## TCDM_14278 (40S ribosomal protein S16) in Trypanosoma cruzi

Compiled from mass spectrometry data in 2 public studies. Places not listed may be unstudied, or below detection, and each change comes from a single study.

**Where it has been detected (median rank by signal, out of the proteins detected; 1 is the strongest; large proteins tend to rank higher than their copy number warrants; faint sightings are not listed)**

  cultured cells — #200 of 3400 (2 studies, 190 to 220)
  cultured cells (Trypanosoma cruzi with Rattus norvegicus) — #300 of 3100 (1 study)

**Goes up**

  Trypanosoma cruzi Sylvio X10 cell culture-derived trypomastigotes from infected H9-C2 cardiomyocyte cultures vs Trypanosoma cruzi Sylvio X10 epimastigotes from axenic culture; cell-derived trypomastigotes vs epimastigotes: 1.8x (n=4)

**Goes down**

  Trypanosoma cruzi Sylvio X10 metacyclic trypomastigotes purified from culture vs Trypanosoma cruzi Sylvio X10 epimastigotes from axenic culture; metacyclic trypomastigotes vs epimastigotes: 2.4x (n=4)